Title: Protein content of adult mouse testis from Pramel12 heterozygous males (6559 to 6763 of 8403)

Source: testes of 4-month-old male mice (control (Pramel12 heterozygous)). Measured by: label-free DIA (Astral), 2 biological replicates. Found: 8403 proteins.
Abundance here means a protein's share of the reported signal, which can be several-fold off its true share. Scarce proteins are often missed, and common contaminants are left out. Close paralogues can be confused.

6559. Tmem67 (Meckelin)	12 ppm
6560. Mad2l2 (Mitotic spindle assembly checkpoint protein MAD2B)	12 ppm
6561. Nfkb1 (Nuclear factor NF-kappa-B p105 subunit)	12 ppm
6562. Mgme1 (Mitochondrial genome maintenance exonuclease 1)	12 ppm
6563. Ube2j2 (Ubiquitin-conjugating enzyme E2 J2)	12 ppm
6564. Rce1 (CAAX prenyl protease 2)	12 ppm
6565. Cdh13 (Cadherin-13)	12 ppm
6566. Sirt3 (NAD-dependent protein deacetylase sirtuin-3)	12 ppm
6567. TCAIM (T-cell activation inhibitor, mitochondrial)	12 ppm
6568. Phyh (Phytanoyl-CoA dioxygenase, peroxisomal)	12 ppm
6569. Pola2 (DNA polymerase alpha subunit B)	12 ppm
6570. Ptpn4 (Tyrosine-protein phosphatase non-receptor type 4)	12 ppm
6571. Irgq (Immunity-related GTPase family Q protein)	12 ppm
6572. Pals1 (Protein PALS1)	12 ppm
6573. Suz12 (Polycomb protein Suz12)	12 ppm
6574. Ddx27 (Probable ATP-dependent RNA helicase DDX27)	12 ppm
6575. Arpin (Arpin)	12 ppm
6576. Cir1 (Corepressor interacting with RBPJ 1)	12 ppm
6577. Iffo1 (Non-homologous end joining factor IFFO1)	12 ppm
6578. Atm (Serine-protein kinase ATM)	12 ppm
6579. Idua (Alpha-L-iduronidase)	12 ppm
6580. Spin1 (Spindlin-1)	12 ppm
6581. Siglec1 (Sialoadhesin)	12 ppm
6582. Snx21 (Sorting nexin-21)	12 ppm
6583. Ccdc62 (Coiled-coil domain-containing protein 62)	12 ppm
6584. Mon1a (Vacuolar fusion protein MON1 homolog A)	12 ppm
6585. Kiaa1328 (Protein hinderin)	12 ppm
6586. Nsun7 (Putative methyltransferase NSUN7)	12 ppm
6587. Knl1 (Outer kinetochore KNL1 complex subunit KNL1)	12 ppm
6588. Kif20a (Kinesin-like protein KIF20A)	12 ppm
6589. Rdh12 (Retinol dehydrogenase 12)	12 ppm, found in 1 of 2
6590. Cd82 (CD82 antigen)	12 ppm
6591. Btbd1 (BTB/POZ domain-containing protein 1)	12 ppm
6592. Gas8 (Dynein regulatory complex subunit 4)	12 ppm
6593. Sipa1l2 (Signal-induced proliferation-associated 1-like protein 2)	12 ppm
6594. Col3a1 (Collagen alpha-1(III) chain)	12 ppm
6595. Casp7 (Caspase-7)	12 ppm
6596. Ankrd54 (Ankyrin repeat domain-containing protein 54)	11 ppm
6597. Birc5 (Baculoviral IAP repeat-containing protein 5)	11 ppm
6598. Pkmyt1 (Membrane-associated tyrosine- and threonine-specific cdc2-inhibitory kinase)	11 ppm
6599. Pole4 (DNA polymerase epsilon subunit 4)	11 ppm
6600. Ccdc33 (Coiled-coil domain-containing protein 33)	11 ppm
6601. Cib4 (Calcium and integrin-binding family member 4)	11 ppm
6602. Riok1 (Serine/threonine-protein kinase RIO1)	11 ppm
6603. Irgm1 (Immunity-related GTPase family M protein 1)	11 ppm
6604. Dnmt3a (DNA (cytosine-5)-methyltransferase 3A)	11 ppm
6605. Tmem245 (Transmembrane protein 245)	11 ppm
6606. Prss41 (Serine protease 41)	11 ppm
6607. Klhdc3 (Kelch domain-containing protein 3)	11 ppm
6608. Iqcf1 (IQ domain-containing protein F1)	11 ppm
6609. Chp2 (Calcineurin B homologous protein 2)	11 ppm
6610. Dlgap5 (Disks large-associated protein 5)	11 ppm
6611. Hectd2 (Probable E3 ubiquitin-protein ligase HECTD2)	11 ppm
6612. Cgnl1 (Cingulin-like protein 1)	11 ppm
6613. Lyn (Tyrosine-protein kinase Lyn)	11 ppm
6614. Acaa1b (3-ketoacyl-CoA thiolase B, peroxisomal)	11 ppm
6615. Nol9 (Polynucleotide 5'-hydroxyl-kinase NOL9)	11 ppm
6616. Lrrc8a (Volume-regulated anion channel subunit LRRC8A)	11 ppm
6617. Tapbp (Tapasin)	11 ppm
6618. Dcp1b (mRNA-decapping enzyme 1B)	11 ppm
6619. Mex3c (RNA-binding E3 ubiquitin-protein ligase MEX3C)	11 ppm
6620. Fmo5 (Flavin-containing monooxygenase 5)	11 ppm
6621. Smad5 (Mothers against decapentaplegic homolog 5)	11 ppm
6622. Atp8a2 (Phospholipid-transporting ATPase IB)	11 ppm
6623. Adam25 (Disintegrin and metalloproteinase domain-containing protein 25)	11 ppm
6624. Reck (Reversion-inducing cysteine-rich protein with Kazal motifs)	11 ppm
6625. Serpina3m (Serine protease inhibitor A3M)	11 ppm
6626. Fez2 (Fasciculation and elongation protein zeta-2)	11 ppm
6627. Rnf146 (E3 ubiquitin-protein ligase RNF146)	11 ppm
6628. Sowahc (Ankyrin repeat domain-containing protein SOWAHC)	11 ppm
6629. Gpn3 (GPN-loop GTPase 3)	11 ppm
6630. Rnf170 (E3 ubiquitin-protein ligase RNF170)	11 ppm
6631. Kmt2b (Histone-lysine N-methyltransferase 2B)	11 ppm
6632. Mmab (Corrinoid adenosyltransferase MMAB)	11 ppm
6633. Cdk20 (Cyclin-dependent kinase 20)	11 ppm
6634. B4galt1 (Beta-1,4-galactosyltransferase 1)	11 ppm
6635. Pramel1 (Preferentially expressed antigen in melanoma-like protein 1)	11 ppm
6636. Enkd1 (Enkurin domain-containing protein 1)	11 ppm
6637. Drosha (Ribonuclease 3)	11 ppm
6638. Ano6 (Anoctamin-6)	11 ppm
6639. Gpbp1 (Vasculin)	11 ppm
6640. Erc1 (ELKS/Rab6-interacting/CAST family member 1)	11 ppm
6641. Glb1l2 (Beta-galactosidase-1-like protein 2)	11 ppm
6642. Cchcr1 (Coiled-coil alpha-helical rod protein 1)	11 ppm
6643. Cep78 (Centrosomal protein of 78 kDa)	11 ppm
6644. Glrx2 (Glutaredoxin-2, mitochondrial)	11 ppm
6645. Mreg (Melanoregulin)	11 ppm
6646. Fanci (Fanconi anemia group I protein homolog)	11 ppm
6647. Nop16 (Nucleolar protein 16)	11 ppm
6648. Klc1 (Kinesin light chain 1)	11 ppm
6649. Polr3b (DNA-directed RNA polymerase III subunit RPC2)	11 ppm
6650. Acss3 (Acyl-CoA synthetase short-chain family member 3, mitochondrial)	11 ppm
6651. Mphosph10 (U3 small nucleolar ribonucleoprotein protein MPP10)	11 ppm
6652. Cyb5r4 (Cytochrome b5 reductase 4)	11 ppm
6653. Utp6 (U3 small nucleolar RNA-associated protein 6 homolog)	11 ppm
6654. Limk1 (LIM domain kinase 1)	11 ppm
6655. Atf6b (Cyclic AMP-dependent transcription factor ATF-6 beta)	11 ppm
6656. Rad9b (Cell cycle checkpoint control protein RAD9B)	11 ppm
6657. K1143_MOUSE (Uncharacterized protein KIAA1143 homolog)	11 ppm
6658. Tsc1 (Hamartin)	11 ppm
6659. Aff4 (AF4/FMR2 family member 4)	11 ppm
6660. Ccsap (Centriole, cilia and spindle-associated protein)	11 ppm
6661. Arid4b (AT-rich interactive domain-containing protein 4B)	11 ppm
6662. Izumo2 (Izumo sperm-egg fusion protein 2)	11 ppm
6663. Parp3 (Protein mono-ADP-ribosyltransferase PARP3)	11 ppm
6664. Rbms2 (RNA-binding motif, single-stranded-interacting protein 2)	11 ppm
6665. Tmco3 (Transmembrane and coiled-coil domain-containing protein 3)	11 ppm
6666. Snx25 (Sorting nexin-25)	11 ppm
6667. Islr2 (Immunoglobulin superfamily containing leucine-rich repeat protein 2)	11 ppm
6668. Rnf34 (E3 ubiquitin-protein ligase RNF34)	11 ppm
6669. Apba3 (Amyloid-beta A4 precursor protein-binding family A member 3)	11 ppm
6670. CA122_MOUSE (Uncharacterized protein C1orf122 homolog)	11 ppm
6671. Tti1 (TELO2-interacting protein 1 homolog)	11 ppm
6672. Map2k6 (Dual specificity mitogen-activated protein kinase kinase 6)	11 ppm
6673. Majin (Membrane-anchored junction protein)	11 ppm
6674. Nsun6 (tRNA (cytosine(72)-C(5))-methyltransferase NSUN6)	11 ppm
6675. Plekhh2 (Pleckstrin homology domain-containing family H member 2)	11 ppm
6676. Stpg3 (Protein STPG3)	11 ppm
6677. Mrpl48 (Large ribosomal subunit protein mL48)	11 ppm
6678. Ccdc160 (Coiled-coil domain-containing protein 160)	11 ppm
6679. Prom1 (Prominin-1)	11 ppm
6680. Vps8 (Vacuolar protein sorting-associated protein 8 homolog)	11 ppm
6681. Tiam1 (Rho guanine nucleotide exchange factor TIAM1)	11 ppm
6682. Iqsec1 (IQ motif and SEC7 domain-containing protein 1)	11 ppm
6683. CP086_MOUSE (Uncharacterized protein C16orf86 homolog)	11 ppm
6684. Cfap263 (Cilia- and flagella-associated protein 263)	11 ppm
6685. Syt7 (Synaptotagmin-7)	11 ppm
6686. Ccdc42 (Coiled-coil domain-containing protein 42)	11 ppm
6687. Abcd2 (ATP-binding cassette sub-family D member 2)	11 ppm
6688. Gvin1 (Interferon-induced very large GTPase 1)	11 ppm, found in 1 of 2
6689. Utp14a (U3 small nucleolar RNA-associated protein 14 homolog A)	11 ppm
6690. N4bp1 (NEDD4-binding protein 1)	11 ppm
6691. Adam17 (Disintegrin and metalloproteinase domain-containing protein 17)	11 ppm
6692. Scmh1 (Polycomb protein SCMH1)	11 ppm
6693. Hnmt (Histamine N-methyltransferase)	11 ppm
6694. Slc13a2 (Solute carrier family 13 member 2)	11 ppm
6695. Phka2 (Phosphorylase b kinase regulatory subunit alpha, liver isoform)	11 ppm
6696. Simc1 (SUMO-interacting motif-containing protein 1)	11 ppm
6697. Niban2 (Protein Niban 2)	11 ppm
6698. Jak1 (Tyrosine-protein kinase JAK1)	11 ppm
6699. Kash5 (Protein KASH5)	11 ppm
6700. Cetn3 (Centrin-3)	11 ppm
6701. Slc25a19 (Mitochondrial thiamine pyrophosphate carrier)	11 ppm
6702. Mblac2 (Acyl-coenzyme A thioesterase MBLAC2)	11 ppm
6703. Ptpra (Receptor-type tyrosine-protein phosphatase alpha)	11 ppm
6704. Fig4 (Polyphosphoinositide phosphatase)	11 ppm
6705. Fhit (Bis(5'-adenosyl)-triphosphatase)	11 ppm
6706. Polr1b (DNA-directed RNA polymerase I subunit RPA2)	11 ppm
6707. Gpn2 (GPN-loop GTPase 2)	11 ppm
6708. Baiap2l1 (BAR/IMD domain-containing adapter protein 2-like 1)	11 ppm
6709. Xrra1 (X-ray radiation resistance-associated protein 1)	11 ppm
6710. Atg2a (Autophagy-related protein 2 homolog A)	11 ppm
6711. Mospd2 (Motile sperm domain-containing protein 2)	11 ppm
6712. Esyt3 (Extended synaptotagmin-3)	11 ppm
6713. Abl1 (Tyrosine-protein kinase ABL1)	11 ppm
6714. Ehmt2 (Histone-lysine N-methyltransferase EHMT2)	11 ppm
6715. Shpk (Sedoheptulokinase)	11 ppm
6716. Snx16 (Sorting nexin-16)	11 ppm
6717. Mterf2 (Transcription termination factor 2, mitochondrial)	11 ppm
6718. Brwd1 (Bromodomain and WD repeat-containing protein 1)	11 ppm
6719. Chp1 (Calcineurin B homologous protein 1)	11 ppm
6720. Triml1 (Probable E3 ubiquitin-protein ligase TRIML1)	11 ppm
6721. Ntan1 (Protein N-terminal asparagine amidohydrolase)	11 ppm
6722. St3gal4 (CMP-N-acetylneuraminate-beta-galactosamide-alpha-2,3-sialyltransferase 4)	11 ppm
6723. Cfap54 (Cilia- and flagella-associated protein 54)	11 ppm
6724. Rex1bd (Required for excision 1-B domain-containing protein)	11 ppm
6725. Tex11 (Testis-expressed protein 11)	11 ppm
6726. Cdc45 (Cell division control protein 45 homolog)	11 ppm
6727. Steap3 (Metalloreductase STEAP3)	11 ppm
6728. Garin1a (Golgi-associated RAB2 interactor protein 1A)	11 ppm
6729. Lpin3 (Phosphatidate phosphatase LPIN3)	11 ppm
6730. Rrs1 (Ribosome biogenesis regulatory protein homolog)	11 ppm
6731. Inpp5d (Phosphatidylinositol 3,4,5-trisphosphate 5-phosphatase 1)	11 ppm
6732. Fbxo33 (F-box only protein 33)	11 ppm
6733. Pcgf5 (Polycomb group RING finger protein 5)	11 ppm
6734. Map4k2 (Mitogen-activated protein kinase kinase kinase kinase 2)	11 ppm
6735. Txlng (Gamma-taxilin)	11 ppm
6736. Gpatch1 (G patch domain-containing protein 1)	11 ppm
6737. Mcrip2 (MAPK regulated corepressor interacting protein 2)	11 ppm
6738. Cdkn2aipnl (CDKN2AIP N-terminal-like protein)	11 ppm
6739. Sbno2 (Protein strawberry notch homolog 2)	11 ppm
6740. Pik3r2 (Phosphatidylinositol 3-kinase regulatory subunit beta)	11 ppm
6741. Odf4 (Outer dense fiber protein 4)	11 ppm
6742. Rpp25l (Ribonuclease P protein subunit p25-like protein)	11 ppm
6743. Efcab9 (EF-hand calcium-binding domain-containing protein 9)	11 ppm
6744. Rin3 (Ras and Rab interactor 3)	11 ppm
6745. Slc26a7 (Anion exchange transporter)	11 ppm
6746. Unk (RING finger protein unkempt homolog)	11 ppm
6747. Ugdh (UDP-glucose 6-dehydrogenase)	11 ppm
6748. Ddx51 (ATP-dependent RNA helicase DDX51)	11 ppm
6749. Cspp1 (Centrosome and spindle pole associated protein 1)	11 ppm
6750. Ufsp1 (Ufm1-specific protease 1)	11 ppm
6751. Gstcd (Glutathione S-transferase C-terminal domain-containing protein)	11 ppm
6752. Zdhhc12 (Palmitoyltransferase ZDHHC12)	11 ppm
6753. Cdc42se1 (CDC42 small effector protein 1)	11 ppm
6754. Noc2l (Nucleolar complex protein 2 homolog)	11 ppm
6755. Rybp (RING1 and YY1-binding protein)	11 ppm
6756. Pigx (GPI alpha-1,4-mannosyltransferase I, stabilizing subunit)	11 ppm
6757. Ankef1 (Ankyrin repeat and EF-hand domain-containing protein 1)	11 ppm
6758. Lage3 (EKC/KEOPS complex subunit Lage3)	11 ppm
6759. Clcn3 (H(+)/Cl(-) exchange transporter 3)	11 ppm
6760. Cimap1b (Ciliary microtubule associated protein 1B)	11 ppm
6761. Alkbh7 (Alpha-ketoglutarate-dependent dioxygenase alkB homolog 7, mitochondrial)	11 ppm
6762. Usp3 (Ubiquitin carboxyl-terminal hydrolase 3)	11 ppm
6763. St8sia3 (Alpha-N-acetylneuraminate alpha-2,8-sialyltransferase ST8SIA3)	11 ppm